## Multiple coagulation factor deficiency protein 2 (MCFD2), Homo sapiens [Q8NI22] (entries 1 to 230 of 461)

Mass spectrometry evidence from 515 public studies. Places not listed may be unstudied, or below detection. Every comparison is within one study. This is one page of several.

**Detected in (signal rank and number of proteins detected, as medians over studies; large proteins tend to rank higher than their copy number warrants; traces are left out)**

adipose-derived stem cells | #380 of 3100 (1 study)
cholangiocytes | #760 of 7500 (1 study)
RPE1 cells | #540 of 3800 (2 studies, 400 to 690)
lentoid bodies | #830 of 8700 (1 study)
cultured adipocytes | #720 of 6000 (1 study)
bone marrow mesenchymal progenitor cells | #550 of 3500 (1 study)
H4 cells | #690 of 5100 (1 study)
amniotic fluid cells | #520 of 2700 (1 study)
dermal fibroblasts | #790 of 5800 (5 studies, 350 to 2600)
QH cells | #620 of 3500 (1 study)
HFF-1 cells (Homo sapiens with Monkeypox virus) | #590 of 3000 (1 study)
HFF-1 cells | #790 of 5400 (3 studies, 560 to 1500)
BxPC-3 cells | #630 of 3400 (2 studies)
OMM2.5 cells | #630 of 3400 (1 study)
LM3 cells | #810 of 5300 (1 study)
BeWo b30 cells | #710 of 4000 (1 study)
skin fibroblasts | #750 of 4100 (4 studies, 430 to 2400)
A549-ACE2 cells (Homo sapiens with Severe acute respiratory syndrome-related coronavirus) | #880 of 5700 (1 study)
intestinal epithelial cell monolayers | #920 of 5500 (1 study)
granulosa cells | #860 of 4600 (3 studies, 310 to 880)
KGN cells | #810 of 4100 (3 studies, 390 to 850)
pancreatic cancer cells | #1000 of 6300 (1 study)
intestine | #600 of 2200 (1 study)
cerebrospinal fluid | #420 of 980 (4 studies, 300 to 730)
stem cell-derived islets | #910 of 4700 (1 study)
HGEK-16 gingival keratinocytes | #740 of 3100 (1 study)
HFF-1 cells (Homo sapiens with Human betaherpesvirus 5) | #960 of 5100 (1 study)
meibomian gland carcinoma cells | #830 of 3800 (1 study)
DLD-1 cells | #1300 of 8900 (3 studies, 830 to 1400)
AMO-1 cells | #1000 of 5300 (1 study)
A549-ACE2 cells | #1000 of 5400 (2 studies, 900 to 1200)
HGEK-16 gingival keratinocytes (Homo sapiens with Aggregatibacter actinomycetemcomitans) | #840 of 3300 (1 study)
H460 cells | #800 of 3000 (1 study)
A549-ACE2 cells (Homo sapiens with Severe acute respiratory syndrome coronavirus 2) | #1100 of 5400 (2 studies, 960 to 1200)
tear fluid | #820 of 3000 (3 studies, 410 to 950)
THP-1 macrophages | #1100 of 5200 (6 studies, 740 to 2200)
exocrine pancreas | #1200 of 5800 (2 studies, 710 to 1600)
coronary artery smooth muscle cells | #940 of 3600 (2 studies, 920 to 960)
HepG2 cells | #1300 of 6400 (12 studies, middle half 1100 to 2900)
pancreatic cancer cell lines | #940 of 3500 (1 study)
HGEK-16 gingival keratinocytes (Homo sapiens with Aggregatibacter aphrophilus) | #920 of 3300 (1 study)
Capan-2 cells | #1100 of 4900 (1 study)
neural progenitor cells | #1400 of 7300 (3 studies, 900 to 3600)
colon organoids | #1100 of 4500 (2 studies, 1100 to 1200)
hepatocytes | #990 of 3500 (7 studies, 500 to 1400)
bronchial epithelial cells (Homo sapiens with Severe acute respiratory syndrome coronavirus 2) | #1200 of 5400 (1 study)
enteroids | #1300 of 6300 (1 study)
CuFi-5 cells | #1000 of 3700 (1 study)
SCaBER cells | #1300 of 5400 (1 study)
Huh7 xenograft tumor (Homo sapiens with Mus musculus) | #1100 of 4400 (1 study)
ACH-3P cells | #870 of 2600 (1 study)
iPSC-derived myoblasts | #1300 of 5700 (1 study)
cardiac endothelial cells | #1600 of 8400 (1 study)
HPNE cells | #1200 of 4900 (1 study)
HGEK-16 gingival keratinocytes (Homo sapiens with Aggregatibacter aphrophilus with Aggregatibacter actinomycetemcomitans) | #1000 of 3300 (1 study)
HPAF-II cells | #1300 of 4900 (1 study)
neurons | #1400 of 5800 (1 study)
bronchial epithelial cells (Homo sapiens with Severe acute respiratory syndrome-related coronavirus) | #1300 of 5400 (1 study)
colorectal cancer organoids | #1500 of 6200 (3 studies, 670 to 3900)
Kasumi-1 cells | #1200 of 4500 (2 studies, 360 to 2100)
Mono-Mac-6 cells | #1500 of 6000 (1 study)
circulating osteoprogenitor cells | #1000 of 2900 (1 study)
EBC-1 cells | #1300 of 5000 (2 studies, 440 to 2200)
SGBS preadipocytes | #980 of 2600 (1 study)
fibroblasts | #1300 of 4700 (5 studies, 850 to 4800)
OVCAR-3 cells | #1700 of 7300 (3 studies, 260 to 4700)
HFFF-TERT fibroblasts (Homo sapiens with human cytomegalovirus) | #1500 of 5800 (1 study)
H1944 cells | #1000 of 2700 (1 study)
double-positive cells | #1500 of 5800 (1 study)
blood outgrowth endothelial cells | #1800 of 8300 (1 study)
liver endothelial cells | #1800 of 8400 (1 study)
sputum | #860 of 1800 (1 study)
Tig120 fibroblasts | #1200 of 3500 (1 study)
umbilical vein endothelial cells | #1500 of 5600 (4 studies, 1200 to 2200)
hepatocyte spheroids | #1200 of 3200 (3 studies, 990 to 1500)
OVSAHO cells | #1500 of 5000 (1 study)
acute myeloid leukemia cells | #1400 of 4300 (1 study)
D283 Med cells | #2100 of 9600 (1 study)
ARPE-19 cells | #1900 of 8300 (1 study)
jejunal enterocytes | #1700 of 6200 (1 study)
leukemic stem/progenitor cells | #1900 of 7800 (1 study)
JHOC-5 cells | #1800 of 6900 (2 studies, 1200 to 2300)
HUVEC | #2000 of 8500 (3 studies, 840 to 2700)
hepatic stellate cells | #1700 of 6400 (1 study)
N/TERT keratinocytes | #1500 of 4700 (1 study)
cultured cancer cells | #2000 of 8300 (1 study)
aortic endothelial cells | #2000 of 8600 (1 study)
keratinocytes | #1400 of 4000 (3 studies, 760 to 1800)
WM239A cells | #1900 of 7200 (1 study)
lung endothelial cells | #2100 of 8500 (1 study)
neutrophils | #1600 of 5000 (1 study)
jejunal enteroids | #1900 of 6700 (1 study)
bone marrow mesenchymal stromal cells | #1600 of 4800 (2 studies, 690 to 2500)
ERα-CALUX cells | #1600 of 4700 (1 study)
iPSC-derived cardiomyocyte differentiation culture | #1500 of 4400 (1 study)
ovarian tumor | #2200 of 8900 (1 study)
451Lu cells | #1500 of 4000 (1 study)
Hs68 cells | #790 of 1200 (1 study)
iPSC-derived cardiac cells | #1900 of 6800 (1 study)
embryonic stem cells | #2000 of 7200 (3 studies, 1700 to 3300)
pancreatic islets | #1700 of 5200 (2 studies, 400 to 3000)
prostate tumor orthograft (Homo sapiens with Mus musculus) | #1200 of 2700 (1 study)
SCC-25 cells | #1400 of 3300 (1 study)
MDA-MB-231 cells | #1500 of 4200 (11 studies, middle half 1000 to 2500)
iPSC-derived dopaminergic neurons | #2200 of 8800 (1 study)
MRC-5 cells | #1600 of 4700 (2 studies, 1500 to 1800)
OPM-2 cells | #2200 of 8100 (1 study)
liver | #1700 of 4900 (14 studies, middle half 1000 to 2400)
iPSC-derived cardiomyocytes | #1900 of 6500 (3 studies, 770 to 2800)
OCI-AML3 cells | #1500 of 4100 (3 studies, 630 to 3200)
NT2 cells | #1900 of 6100 (2 studies, 300 to 3500)
MRC-5 cells (Homo sapiens with Simian adenovirus Y25 with Severe acute respiratory syndrome coronavirus 2) | #1900 of 5900 (1 study)
sperm | #2000 of 6800 (2 studies, 830 to 3200)
NCI-H2030 cells | #1700 of 5000 (1 study)
H1975 cells | #1400 of 3000 (1 study)
SK-N-SH cells (Homo sapiens with Severe acute respiratory syndrome coronavirus 2) | #1700 of 4600 (1 study)
kidney endothelial cells | #2300 of 8500 (1 study)
U-87 MG cells | #2100 of 7400 (1 study)
endothelial colony forming cells | #2300 of 8300 (1 study)
fibroblasts (Homo sapiens with human cytomegalovirus) | #2000 of 6600 (1 study)
triple-negative breast cancer cells | #1200 of 2300 (1 study)
CaOV3 cells | #1800 of 5000 (1 study)
PLB-985 cells | #1900 of 5900 (1 study)
RCC4 cells | #2000 of 6300 (1 study)
NB4 cells | #1800 of 4900 (2 studies, 1400 to 2100)
A375 cells | #2000 of 6000 (7 studies, 680 to 2800)
cerebral organoids | #2100 of 7200 (2 studies, 1900 to 2400)
LNCaP cells | #2000 of 6400 (4 studies, 1300 to 4200)
ES-2 cells | #1800 of 4800 (1 study)
lymphoma cell lines | #2400 of 9100 (1 study)
jejunal mucosa | #2100 of 6400 (1 study)
SET-2 cells | #2000 of 5900 (1 study)
THP-1 cells (Homo sapiens with Semliki Forest virus) | #1800 of 4900 (1 study)
ME-1 cells | #2000 of 5800 (1 study)
brain endothelial cells | #2400 of 8500 (1 study)
synovial fibroblasts | #1700 of 4100 (2 studies, 670 to 2700)
craniopharyngioma | #1900 of 5300 (1 study)
mobilized peripheral blood CD34+ cells | #2400 of 8300 (1 study)
KURAMOCHI cells | #1900 of 5100 (1 study)
skeletal muscle fibers | #1400 of 2800 (2 studies, 1200 to 1600)
UT-7 cells | #2000 of 5900 (1 study)
AC16 cells (Homo sapiens with Severe acute respiratory syndrome coronavirus 2) | #1800 of 4400 (1 study)
RERF-LC-KJ cells | #1500 of 3300 (1 study)
SaOS-2 cells | #2000 of 5400 (2 studies, 1100 to 2900)
SUM159PT cells | #2000 of 5500 (3 studies, 1900 to 5000)
mature monocyte-derived dendritic cells | #1700 of 3800 (1 study)
LN-18 cells | #1300 of 2300 (1 study)
mature monocyte-derived dendritic cells (Homo sapiens with human herpesvirus 2) | #1700 of 3800 (1 study)
MM.1S cells | #2000 of 5600 (6 studies, 1200 to 5000)
visceral adipose tissue | #1400 of 2500 (1 study)
trophectoderm stem cells | #1500 of 3000 (1 study)
ECRF24 cells | #1600 of 3300 (1 study)
liver sinusoidal endothelial cells | #2300 of 6800 (1 study)
MV4-11 cells | #2000 of 5200 (4 studies, 400 to 3000)
bile duct | #1900 of 4600 (1 study)
infrarenal aorta | #1300 of 2300 (1 study)
C3A cells | #1600 of 3400 (1 study)
glioblastoma tumor | #1600 of 3100 (1 study)
HSC-6 cells | #1600 of 3200 (1 study)
hESC-derived organoids | #2400 of 7200 (1 study)
glioblastoma cells | #2400 of 6900 (2 studies, 1400 to 3300)
SK-HEP-1 cells | #1700 of 3600 (1 study)
MM6 cells | #2200 of 5900 (1 study)
PC-3 cells | #2300 of 6300 (6 studies, 1200 to 2900)
subcutaneous adipose tissue | #2000 of 4800 (2 studies, 230 to 3700)
HaCaT cells | #2600 of 8400 (3 studies, 2400 to 2700)
MOLM-13 cells | #2500 of 7600 (2 studies, 2100 to 3000)
PANC-1 cells | #2600 of 7800 (3 studies, 2200 to 2700)
HCA2 fibroblasts | #1300 of 2000 (1 study)
induced pluripotent stem cells | #2600 of 7800 (6 studies, 1300 to 4500)
SW1990 cells | #2400 of 7000 (1 study)
HEL92.1.7 cells | #2200 of 5800 (1 study)
pluripotent stem cell-derived neurons | #1900 of 4100 (1 study)
Caki-1 cells | #1700 of 3400 (1 study)
monocyte-derived mature dendritic cells (Homo sapiens with Human alphaherpesvirus 2) | #1800 of 3900 (1 study)
kidney tubular epithelial cells | #2800 of 9200 (1 study)
dental pulp stem cells | #1900 of 4400 (1 study)
MCF10A cells | #2100 of 4900 (6 studies, 1500 to 2200)
U2OS cells | #2400 of 6400 (9 studies, middle half 1600 to 2800)
DKFZ-BT66 cells | #2200 of 5700 (1 study)
renal proximal tubular epithelial cells | #2600 of 7500 (1 study)
Flp-In 293 cells | #2600 of 7700 (1 study)
blood platelets | #1300 of 1900 (1 study)
HEK293 cells | #2500 of 7000 (22 studies, middle half 1800 to 3700)
aortic valve | #1800 of 3800 (1 study)
kidney | #2000 of 4700 (2 studies, 1100 to 3000)
H1688 cells | #1400 of 2200 (1 study)
HMC3 cells | #2700 of 8100 (2 studies, 2600 to 2800)
liver spheroids | #2300 of 5900 (1 study)
renal proximal tubular epithelial cells (Homo sapiens with BK polyomavirus) | #2600 of 7500 (1 study)
lung | #2300 of 5800 (3 studies, 1400 to 2700)
iPSC-derived astrocytes | #2300 of 6000 (2 studies, 2000 to 2700)
mature monocyte-derived dendritic cells (Homo sapiens with human herpesvirus 1) | #1900 of 3800 (1 study)
SK-N-BE(2)-C cells | #2100 of 4700 (1 study)
prostate cancer cells | #2800 of 8400 (2 studies, 2000 to 3600)
UM-UC-3 cells | #2200 of 5200 (1 study)
THP-1 cells | #2400 of 6000 (3 studies, 1400 to 2500)
monocyte-derived macrophages | #2300 of 5700 (4 studies, 810 to 3200)
HEL cells | #2300 of 5500 (1 study)
medulloblastoma | #2600 of 7200 (1 study)
2102Ep cells | #1800 of 3200 (1 study)
A-498 cells | #2300 of 5300 (2 studies, 1700 to 2800)
bronchial epithelial cells | #2100 of 4600 (2 studies, 1700 to 2600)
EA.hy926 cells | #2800 of 7900 (2 studies, 2500 to 3100)
iris | #1700 of 2800 (1 study)
OE33 cells | #2100 of 4600 (2 studies, 1600 to 2600)
HK-2 cells (Homo sapiens with Severe acute respiratory syndrome coronavirus 2) | #2100 of 4300 (1 study)
GAMG cells | #2600 of 7000 (2 studies, 2200 to 3100)
SK-OV-3 cells | #2200 of 4900 (1 study)
muscle-tendon tissue | #1700 of 3000 (1 study)
peripheral blood mononuclear cells | #2500 of 6500 (2 studies, 1800 to 3300)
monocyte-derived mature dendritic cells | #2000 of 3900 (1 study)
OVCAR-8 cells | #2500 of 6000 (1 study)
ACHN cells | #1900 of 3400 (1 study)
colon | #2200 of 4600 (2 studies, 2000 to 2300)
LP-1 cells | #2900 of 8100 (1 study)
MIA PaCa-2 cells | #2400 of 5600 (6 studies, 1200 to 4200)
aortic smooth muscle cells | #2300 of 5300 (1 study)
foreskin fibroblasts | #1700 of 2800 (2 studies)
gastric cancer cell lines | #2800 of 7500 (1 study)
OCI-AML2 cells | #2200 of 4400 (2 studies, 770 to 3500)
Huh7 cells | #2800 of 7200 (7 studies, 780 to 5300)
alveolar type 2 epithelial cells | #1700 of 2600 (1 study)
platelets | #1900 of 3300 (2 studies, 1700 to 2100)
SIG-M5 cells | #2500 of 5800 (1 study)
A431/CCKBR cells | #2000 of 3500 (1 study)
SH-SY5Y cells | #2800 of 7300 (6 studies, 750 to 4300)
HCCLM3 cells | #2500 of 5800 (1 study)
HCT116 cells | #2300 of 4900 (19 studies, middle half 2100 to 3600)
tumor pericytes | #2500 of 5600 (1 study)